Title: Triton X-114 membrane-enriched proteome of human P493-6 B cells treated with DMSO vehicle (1 to 228 of 2737)

P493-6 is a human EBV-immortalized B-cell line whose MYC transgene can be switched off with tetracycline. Cells received DMSO vehicle for 18 h as the control for an N-myristoyltransferase inhibitor experiment. Membrane proteins were enriched by Triton X-114 detergent phase separation, which partitions hydrophobic and lipid-anchored proteins into the detergent phase.

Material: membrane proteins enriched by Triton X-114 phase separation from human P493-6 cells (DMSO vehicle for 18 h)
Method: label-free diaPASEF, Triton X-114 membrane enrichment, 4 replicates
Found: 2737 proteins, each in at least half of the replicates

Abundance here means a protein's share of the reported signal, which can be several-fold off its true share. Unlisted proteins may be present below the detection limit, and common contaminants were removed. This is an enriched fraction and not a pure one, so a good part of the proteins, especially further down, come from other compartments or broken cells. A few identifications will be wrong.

Non-selective voltage-gated ion channel VDAC1 (VDAC1): 1.1%
Actin, cytoplasmic 1 (ACTB): 0.99%
Cytochrome c oxidase subunit 2 (MT-CO2): 0.95%
L-lactate dehydrogenase B chain (LDHB): 0.92%
B-lymphocyte antigen CD20 (MS4A1): 0.91%
Ras-related protein Rab-7a (RAB7A): 0.89%
Heat shock protein beta-1 (HSPB1): 0.86%
Cytochrome c oxidase subunit 4 isoform 1, mitochondrial (COX4I1): 0.85%
Tubulin alpha-4A chain (TUBA4A): 0.84%
HLA class I histocompatibility antigen, B alpha chain (HLA-B): 0.83%
Ras-related protein Rab-11A (RAB11A/RAB11B): 0.8%
Ras-related protein Rap-1A (RAP1A): 0.78%
L-lactate dehydrogenase A chain (LDHA): 0.78%
Dolichyl-diphosphooligosaccharide--protein glycosyltransferase 48 kDa subunit (DDOST): 0.68%
Non-selective voltage-gated ion channel VDAC3 (VDAC3): 0.66%
HLA class II histocompatibility antigen, DR alpha chain (HLA-DRA): 0.65%
Apoptosis regulator BAX (BAX): 0.63%
Malectin (MLEC): 0.62%
Tubulin alpha-1B chain (TUBA1B/TUBA1A/TUBA1C): 0.61%
Arachidonate 5-lipoxygenase-activating protein (ALOX5AP): 0.61%
Voltage-gated monoatomic cation channel TMEM109 (TMEM109): 0.6%
Transferrin receptor protein 1 (TFRC): 0.59%
3-beta-hydroxysteroid-Delta(8),Delta(7)-isomerase (EBP): 0.55%
Thioredoxin-related transmembrane protein 1 (TMX1): 0.55%
Protein transport protein Sec61 subunit beta (SEC61B): 0.55%
Mannose-P-dolichol utilization defect 1 protein (MPDU1): 0.53%
Ras-related protein Rap-1b-like protein (RAP1BL/RAP1B): 0.52%
Ras-related protein Rab-5C (RAB5C): 0.52%
Exportin-2 (CSE1L): 0.51%
Vesicular integral-membrane protein VIP36 (LMAN2): 0.49%
Tubulin beta chain (TUBB): 0.47%
HLA class I histocompatibility antigen, A alpha chain (HLA-A): 0.47%
Far upstream element-binding protein 1 (FUBP1): 0.47%
NADH dehydrogenase [ubiquinone] 1 alpha subcomplex assembly factor 2 (NDUFAF2): 0.47%
Heat shock protein HSP 90-beta (HSP90AB1): 0.46%
Calnexin (CANX): 0.46%
Mitochondrial import receptor subunit TOM40 homolog (TOMM40): 0.45%
Tubulin beta-4A chain (TUBB4A/TUBB/TUBB4B/…): 0.44%
HLA class II histocompatibility antigen gamma chain (CD74): 0.43%
Basigin (BSG): 0.43%
Guanine nucleotide-binding protein G(i) subunit alpha-2 (GNAI2): 0.42%
Scavenger receptor class B member 1 (SCARB1): 0.42%
HLA class II histocompatibility antigen, DP beta 1 chain (HLA-DPB1): 0.4%
PRA1 family protein 3 (ARL6IP5): 0.4%
Surfeit locus protein 4 (SURF4): 0.39%
HLA class II histocompatibility antigen, DQ beta 1 chain (HLA-DQB1): 0.39%
Low affinity immunoglobulin epsilon Fc receptor (FCER2): 0.39%
Ras-related protein Rab-14 (RAB14): 0.38%
Sodium/potassium-transporting ATPase subunit beta-3 (ATP1B3): 0.38%
NADH-cytochrome b5 reductase 3 (CYB5R3): 0.38%
Ectonucleoside triphosphate diphosphohydrolase 1 (ENTPD1): 0.38%
Stomatin-like protein 2, mitochondrial (STOML2): 0.37%
Prohibitin-2 (PHB2): 0.37%
Transmembrane emp24 domain-containing protein 9 (TMED9): 0.36%
B-cell receptor-associated protein 31 (BCAP31): 0.35%
HLA class II histocompatibility antigen, DRB1 beta chain (HLA-DRB1): 0.35%
Non-selective voltage-gated ion channel VDAC2 (VDAC2): 0.35%
HLA class I histocompatibility antigen, C alpha chain (HLA-C): 0.34%
ATP synthase F(0) complex subunit f, mitochondrial (ATP5MF): 0.34%
CD82 antigen (CD82): 0.34%
Solute carrier family 25 member 3 (SLC25A3): 0.34%
Importin-5 (IPO5): 0.34%
Vesicle-associated membrane protein-associated protein A (VAPA): 0.34%
CD48 antigen (CD48): 0.33%
Adipocyte plasma membrane-associated protein (APMAP): 0.32%
Leukocyte surface antigen CD47 (CD47): 0.32%
CD44 antigen (CD44): 0.32%
Synaptophysin-like protein 1 (SYPL1): 0.32%
ADP/ATP translocase 2 (SLC25A5/SLC25A6): 0.32%
ADP-ribosylation factor-like protein 8B (ARL8B): 0.32%
Vesicle-associated membrane protein 8 (VAMP8): 0.31%
Bone marrow stromal antigen 2 (BST2): 0.31%
Ras-related protein Rab-11B (RAB11B): 0.3%
Synaptogyrin-1 (SYNGR1): 0.3%
Cytochrome b5 (CYB5A): 0.3%
Myristoylated alanine-rich C-kinase substrate (MARCKS): 0.28%
Protein tyrosine phosphatase receptor type C-associated protein (PTPRCAP): 0.28%
Far upstream element-binding protein 2 (KHSRP): 0.28%
Glyceraldehyde-3-phosphate dehydrogenase (GAPDH): 0.27%
D-3-phosphoglycerate dehydrogenase (PHGDH): 0.26%
Peptidyl-prolyl cis-trans isomerase FKBP11 (FKBP11): 0.26%
Interferon-induced transmembrane protein 1 (IFITM1): 0.26%
Lanosterol synthase (LSS): 0.26%
ATP synthase F(0) complex subunit e, mitochondrial (ATP5ME): 0.25%
ATP synthase peripheral stalk subunit d, mitochondrial (ATP5PD): 0.25%
CDGSH iron-sulfur domain-containing protein 2 (CISD2): 0.25%
Cytochrome b5 type B (CYB5B): 0.24%
Ras-related protein Ral-A (RALA/RALB): 0.24%
ATP synthase F(1) complex subunit beta, mitochondrial (ATP5F1B): 0.24%
Transforming protein RhoA (RHOA): 0.24%
Large ribosomal subunit protein P2 (RPLP2): 0.24%
Cation-dependent mannose-6-phosphate receptor (M6PR): 0.23%
Ras-related protein Rab-6A (RAB6A): 0.23%
Tyrosine-protein phosphatase non-receptor type 1 (PTPN1): 0.23%
Tapasin (TAPBP): 0.23%
Putative HLA class I histocompatibility antigen, alpha chain H (HLA-H/HLA-A): 0.23%
Lanosterol 14-alpha demethylase (CYP51A1): 0.23%
Junctional adhesion molecule A (F11R): 0.22%
Equilibrative nucleoside transporter 1 (SLC29A1): 0.22%
Ras-related protein Rab-2B (RAB2B): 0.22%
Ras-related protein Rab-18 (RAB18): 0.22%
Transmembrane protein 205 (TMEM205): 0.22%
Growth hormone-inducible transmembrane protein (GHITM): 0.22%
Exportin-1 (XPO1): 0.22%
Polyubiquitin-B (UBB/UBC/RPS27A/…): 0.21%
NADH dehydrogenase [ubiquinone] 1 beta subcomplex subunit 8, mitochondrial (NDUFB8): 0.2%
Small COPII coat GTPase SAR1A (SAR1A): 0.2%
ADP-ribosyl cyclase/cyclic ADP-ribose hydrolase 1 (CD38): 0.2%
Glutathione hydrolase 1 proenzyme (GGT1): 0.2%
Protein kish-A (TMEM167A): 0.2%
Membrane-associated progesterone receptor component 2 (PGRMC2): 0.2%
Proteasome activator complex subunit 2 (PSME2): 0.2%
Guanine nucleotide-binding protein G(i) subunit alpha-3 (GNAI3): 0.2%
Protein transport protein Sec61 subunit gamma (SEC61G): 0.2%
Syntaxin-7 (STX7): 0.19%
Phosphatidylinositol transfer protein beta isoform (PITPNB): 0.19%
Heme oxygenase 2 (HMOX2): 0.19%
ADP-ribosylation factor-like protein 8A (ARL8A/ARL8B): 0.19%
NADPH--cytochrome P450 reductase (POR): 0.19%
Vacuolar ATPase assembly integral membrane protein VMA21 (VMA21): 0.19%
Membrane-associated progesterone receptor component 1 (PGRMC1): 0.19%
Lysosome-associated membrane glycoprotein 1 (LAMP1): 0.18%
Methylsterol monooxygenase 1 (MSMO1): 0.18%
Protein S100-A4 (S100A4): 0.18%
Cytochrome b-c1 complex subunit 7 (UQCRB): 0.18%
ATP synthase F(1) complex subunit alpha, mitochondrial (ATP5F1A): 0.17%
Ras-related protein Rab-21 (RAB21): 0.17%
Apolipoprotein L2 (APOL2): 0.17%
Immediate early response 3-interacting protein 1 (IER3IP1): 0.17%
MICOS complex subunit MIC26 (APOO): 0.17%
Prohibitin 1 (PHB1): 0.17%
Ras-related protein Rab-5B (RAB5B): 0.17%
Ectonucleoside triphosphate diphosphohydrolase 2 (ENTPD2): 0.17%
Transmembrane protein 43 (TMEM43): 0.17%
Choline transporter-like protein 1 (SLC44A1): 0.17%
Dolichyl-diphosphooligosaccharide--protein glycosyltransferase subunit DAD1 (DAD1): 0.16%
Synapse-associated protein 1 (SYAP1): 0.16%
Cytochrome c oxidase subunit 7C, mitochondrial (COX7C): 0.16%
ADP-ribosylation factor 1 (ARF1): 0.16%
Ras-related protein Rab-1A (RAB1A): 0.16%
Vesicle-associated membrane protein-associated protein B/C (VAPB): 0.16%
Signal peptide peptidase (HM13): 0.16%
Vesicle-trafficking protein SEC22b (SEC22B): 0.16%
NADH dehydrogenase [ubiquinone] 1 beta subcomplex subunit 10 (NDUFB10): 0.15%
Ras-related protein Rab-5A (RAB5A): 0.15%
Amino acid transporter heavy chain SLC3A2 (SLC3A2): 0.15%
Thioredoxin reductase-like selenoprotein T (SELENOT): 0.15%
Translocon-associated protein subunit delta (SSR4): 0.15%
Phosphatidylinositol 4-kinase type 2-alpha (PI4K2A): 0.14%
Protein FAM162A (FAM162A): 0.14%
Putative heat shock protein HSP 90-alpha A4 (HSP90AA4P): 0.14%
ATP synthase F(0) complex subunit g, mitochondrial (ATP5MG): 0.14%
Ras-related protein Rab-2A (RAB2A/RAB2B): 0.14%
Cytochrome c oxidase subunit 7A2, mitochondrial (COX7A2): 0.14%
Mitochondrial Rho GTPase 2 (RHOT2): 0.14%
Plasminogen receptor (KT) (PLGRKT): 0.14%
Semaphorin-7A (SEMA7A): 0.14%
ADP-ribosylation factor 4 (ARF4/ARF1/ARF5): 0.14%
Microsomal glutathione S-transferase 2 (MGST2): 0.14%
Heme oxygenase 1 (HMOX1): 0.13%
Importin subunit beta-1 (KPNB1): 0.13%
ADP-ribosylation factor 5 (ARF5): 0.13%
Glycolipid transfer protein (GLTP): 0.13%
Protein XRP2 (RP2): 0.13%
NADH dehydrogenase [ubiquinone] 1 beta subcomplex subunit 3 (NDUFB3): 0.13%
Synaptogyrin-2 (SYNGR2): 0.13%
Intercellular adhesion molecule 1 (ICAM1): 0.13%
Far upstream element-binding protein 3 (FUBP3): 0.12%
ATP synthase F(0) complex subunit k, mitochondrial (ATP5MK): 0.12%
Signal transducer and activator of transcription 1-alpha/beta (STAT1): 0.12%
Putative Ras-related protein Rab-1C (RAB1C/RAB1B): 0.12%
Sodium/potassium-transporting ATPase subunit alpha-1 (ATP1A1): 0.12%
Alpha-soluble NSF attachment protein (NAPA): 0.12%
Vesicle-associated membrane protein 2 (VAMP2/VAMP3): 0.12%
Beta-actin-like protein 2 (ACTBL2): 0.12%
MICOS complex subunit MIC60 (IMMT): 0.12%
MARCKS-related protein (MARCKSL1): 0.12%
Small COPII coat GTPase SAR1B (SAR1B): 0.12%
T-lymphocyte activation antigen CD86 (CD86): 0.12%
Cytochrome c oxidase subunit 6A1, mitochondrial (COX6A1): 0.12%
CD9 antigen (CD9): 0.11%
Synaptosomal-associated protein 23 (SNAP23): 0.11%
Lactadherin (MFGE8): 0.11%
Hydroxyacyl-coenzyme A dehydrogenase, mitochondrial (HADH): 0.11%
Palmitoyl-protein thioesterase 1 (PPT1): 0.11%
Dolichyl-diphosphooligosaccharide--protein glycosyltransferase subunit 1 (RPN1): 0.11%
Polypeptide N-acetylgalactosaminyltransferase 2 (GALNT2): 0.11%
Disintegrin and metalloproteinase domain-containing protein 10 (ADAM10): 0.11%
Beta-2-microglobulin (B2M): 0.11%
Programmed cell death protein 6 (PDCD6): 0.11%
Cytochrome b (MT-CYB): 0.11%
GTPase NRas (NRAS/HRAS): 0.11%
FUN14 domain-containing protein 2 (FUNDC2): 0.11%
Transportin-1 (TNPO1): 0.11%
Ran-binding protein 6 (RANBP6): 0.11%
Galectin-1 (LGALS1): 0.1%
Small ribosomal subunit protein uS2 (RPSA): 0.1%
Serine/threonine-protein phosphatase 2A 65 kDa regulatory subunit A alpha isoform (PPP2R1A): 0.1%
DDRGK domain-containing protein 1 (DDRGK1): 0.1%
Heat shock protein HSP 90-alpha (HSP90AA1): 0.1%
GTP-binding nuclear protein Ran (RAN): 0.1%
Ras-related protein Rab-4B (RAB4B): 0.1%
Interferon-induced GTP-binding protein Mx1 (MX1): 0.1%
Small integral membrane protein 20 (SMIM20): 0.1%
Rho-related GTP-binding protein RhoG (RHOG): 0.1%
Dolichyl-diphosphooligosaccharide--protein glycosyltransferase subunit KCP2 (KRTCAP2): 0.099%
PRA1 family protein 2 (PRAF2): 0.099%
SLAM family member 6 (SLAMF6): 0.098%
Cytochrome c oxidase subunit 7A2-like, mitochondrial (COX7A2L): 0.097%
Ras-related protein Rab-8B (RAB8B): 0.097%
Trafficking protein particle complex subunit 3 (TRAPPC3): 0.096%
ADP-dependent glucokinase (ADPGK): 0.096%
Ras-related protein Rab-8A (RAB8A): 0.095%
5'-nucleotidase (NT5E): 0.095%
Protein YIPF4 (YIPF4): 0.095%
26S proteasome non-ATPase regulatory subunit 8 (PSMD8): 0.093%
ATP synthase peripheral stalk subunit b, mitochondrial (ATP5PB): 0.093%
Transmembrane 9 superfamily member 4 (TM9SF4): 0.093%
Stomatin (STOM): 0.092%
Tumor necrosis factor ligand superfamily member 4 (TNFSF4): 0.092%
Ras-related protein Rab-10 (RAB10): 0.092%
HLA class II histocompatibility antigen, DM beta chain (HLA-DMB): 0.091%
Ras-related protein Rab-27A (RAB27A): 0.091%
Antigen peptide transporter 1 (TAP1): 0.091%
Mitochondrial import receptor subunit TOM22 homolog (TOMM22): 0.091%
CDGSH iron-sulfur domain-containing protein 1 (CISD1): 0.091%
GTPase KRas (KRAS): 0.091%
Transmembrane emp24 domain-containing protein 10 (TMED10): 0.09%

B-cell surface proteins rank high, including CD20 (MS4A1), HLA class I and II chains, CD74 and the low-affinity IgE receptor CD23 (FCER2), alongside mitochondrial outer-membrane channels (VDAC1, VDAC3) and ER membrane proteins such as DDOST, SEC61B and calnexin. Abundant cytosolic proteins such as lactate dehydrogenases, tubulins and HSP90 still carry over, so this is an enrichment and not a pure membrane fraction.